Homo sapiens Platelet factor 4 (PF4) [P02776]

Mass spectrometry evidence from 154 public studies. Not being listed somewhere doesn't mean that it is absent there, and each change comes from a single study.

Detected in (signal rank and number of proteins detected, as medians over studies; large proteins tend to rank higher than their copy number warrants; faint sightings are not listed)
* leukocytes — no. 36 of 880 (1 study)
* platelets — no. 82 of 3100 (7 studies, 8 to 130)
* blood platelets — no. 130 of 2600 (4 studies, 3 to 320)
* subcutaneous adipose tissue — no. 220 of 4800 (2 studies, 28 to 400)
* platelet-rich fibrin — no. 50 of 180 (1 study)
* intervertebral disc — no. 140 of 1400 (1 study)
* blood — no. 260 of 3400 (1 study)
* induced regulatory T cells — no. 280 of 3500 (1 study)
* blood serum — no. 110 of 390 (18 studies, middle half 94 to 150)
* intervertebral disc (Homo sapiens with Mycobacterium tuberculosis) — no. 260 of 1400 (1 study)
* vertebra — no. 550 of 5700 (1 study)
* red blood cells — no. 160 of 520 (4 studies, 54 to 540)
* blood plasma — no. 170 of 440 (27 studies, middle half 120 to 220)
* CD34+ bone marrow cells — no. 530 of 4100 (1 study)
* peripheral blood leukemia cells — no. 700 of 5600 (3 studies, 390 to 1500)
* thrombus — no. 480 of 2300 (1 study)
* adrenal medulla — no. 500 of 2400 (1 study)
* peripheral blood leukocytes — no. 740 of 4100 (1 study)
* activated CD4+ T cells — no. 750 of 3400 (1 study)
* skull — no. 870 of 4200 (2 studies, 810 to 920)
* pelvis — no. 990 of 5400 (1 study)
* drain fluid — no. 570 of 1500 (1 study)
* AML blasts — no. 1100 of 5000 (1 study)
* placenta — no. 780 of 2500 (1 study)
* monocyte-derived dendritic cells — no. 740 of 2100 (1 study)
* uterosacral ligament — no. 480 of 870 (1 study)
* naive T cells — no. 1200 of 5400 (1 study)
* bone marrow plasma cells — no. 1200 of 4900 (2 studies, 300 to 2100)
* intestine — no. 850 of 2200 (1 study)
* peripheral blood mononuclear cells — no. 1400 of 5700 (2 studies, 230 to 2500)
* coronary artery — no. 600 of 880 (1 study)
* mobilized peripheral blood CD34+ cells — no. 1900 of 8300 (1 study)
* peripheral blood AML blasts — no. 1700 of 5500 (1 study)
* intermediate monocytes — no. 1500 of 4100 (1 study)
* placental villi (Homo sapiens with Zika virus) — no. 1400 of 3200 (1 study)
* placental villi — no. 1500 of 3200 (1 study)
* CD4+CCR6+ T cells — no. 1900 of 5000 (1 study)
* CD34+ hematopoietic stem/progenitor cells — no. 2500 of 7000 (1 study)
* thyroid — no. 1500 of 2200 (1 study)
* craniopharyngioma — no. 2000 of 3600 (1 study)
* T cells — no. 2200 of 4700 (2 studies, 1400 to 3100)
* lung — no. 1800 of 2900 (4 studies, 1100 to 3400)
* carotid atherosclerotic plaque — no. 2400 of 4400 (1 study)
* aortic valve — no. 2200 of 3800 (1 study)
* mesenchymal stem cells — no. 3100 of 7500 (1 study)
* motor cortex — no. 2100 of 3000 (1 study)
* myocardium — no. 3000 of 6000 (1 study)
* adrenal gland — no. 3200 of 6300 (1 study)
* ovarian tumor — no. 3800 of 8900 (1 study)
* high-grade glioma — no. 2700 of 4600 (1 study)
* anterior lens capsule — no. 3300 of 5500 (1 study)
* Burkitt lymphoma tumor — no. 3100 of 4900 (1 study)
* MDA-MB-231 cells — no. 4400 of 9400 (1 study)
* head and neck squamous cell carcinoma tumor — no. 4400 of 9200 (1 study)
* colorectal tumor — no. 5100 of 10000 (1 study)
* leukemic stem/progenitor cells — no. 4700 of 7800 (1 study)

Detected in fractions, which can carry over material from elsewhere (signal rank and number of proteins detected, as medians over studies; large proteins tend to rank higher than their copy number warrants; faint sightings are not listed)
* platelets, extracellular vesicles — no. 4 of 570 (2 studies)
* bone marrow, extracellular vesicles — no. 9 of 950 (1 study)
* platelet releasate, secreted proteins — no. 4 of 170 (1 study)
* platelets, secretome — no. 17 of 1900 (1 study)
* blood plasma, extracellular vesicles — no. 26 of 820 (8 studies, middle half 8 to 110)
* blood plasma, perchloric acid-soluble fraction — no. 37 of 660 (1 study)
* blood serum, pH 11 detergent phase fraction — no. 23 of 160 (1 study)
* blood plasma, depleted of abundant proteins — no. 110 of 760 (13 studies, middle half 42 to 150)
* blood serum, pH 11 aqueous phase fraction — no. 53 of 180 (1 study)
* blood serum, depleted of abundant proteins — no. 98 of 440 (9 studies, middle half 84 to 120)
* leukocyte- and platelet-rich fibrin, culture medium — no. 150 of 900 (1 study)
* HUVEC, culture medium — no. 540 of 3100 (1 study)

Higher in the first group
* activated platelet-rich plasma vs platelet-poor plasma [blood plasma fractions of elderly patients after depletion of abundant proteins]: 50-fold (n=32)
* pulmonary arterial hypertension vs healthy control [blood plasma from adult humans]: 1.7-fold (n=76)
* complicated lesion vs healthy artery [human carotid artery tissue]: quantified only in Complicated lesion (n=5)
* complicated lesion vs atheromatous plaque [human carotid artery tissue]: quantified only in Complicated lesion (n=5)
* subarachnoid hemorrhage vs control [cerebrospinal fluid from human patients]: 2.7-fold (n=4)
* polychromatophilic stage vs late basophilic stage [FACS-sorted erythroid cells from in vitro differentiation of human CD34+ hematopoietic stem and progenitor cells]: 3.4-fold (n=4)
* orthochromatic stage vs polychromatophilic stage [FACS-sorted erythroid cells from in vitro differentiation of human CD34+ hematopoietic stem and progenitor cells]: 1.8-fold (n=4)
* skin incision vs contralateral non-incised skin [skin biopsies of human volunteers]: 3.4-fold (n=21)
* periprosthetic joint infection vs non-infectious arthroplasty failure [sonicate fluid from arthroplasty components removed at revision surgery from people]: 3.1-fold (n=24)
* reconditioning with whole blood vs decellularized [tissue-engineered human veins]: 5.3-fold (n=15)

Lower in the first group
* MIS-C acute stage vs febrile viral infection [blood plasma of children]: 1.8-fold (n=16)
* 7 days storage vs immediate processing, citrate tube [large extracellular vesicles isolated from blood plasma of healthy adults]: 25-fold (n=3)
* severe vs mild COVID-19 [extracellular vesicles isolated from human blood plasma]: 2.6-fold (n=8)
* ventilator-associated pneumonia vs healthy controls [serum from human adults]: 3.2-fold (n=4)
* hepatocellular carcinoma tumor vs matched adjacent non-tumor tissue [liver tissue of hepatocellular carcinoma patients]: 2.5-fold (n=8)
* hepatocellular carcinoma tumor vs adjacent non-tumorous liver [immune cell-depleted cell pellets (tumor, hepatocyte and stromal cells) from liver tissue of patients with hepatocellular carcinoma]: 4.6-fold (n=29)

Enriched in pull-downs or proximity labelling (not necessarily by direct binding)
* streptolysin O pull-down vs GFP alone, undiluted plasma [Strep-Tactin pull-downs from pooled human blood plasma]: quantified only in SLO undiluted (n=3, technical repeats)
* streptolysin O pull-down vs GFP alone, plasma diluted to 50% [Strep-Tactin pull-downs from pooled human blood plasma]: quantified only in SLO 50% (n=3, technical repeats)

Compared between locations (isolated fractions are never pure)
* dermal interstitial fluid vs blood plasma [Homo sapiens]: 21-fold lower (n=5)
* synovial fluid vs blood plasma [Homo sapiens]: quantified only in plasma (n=9)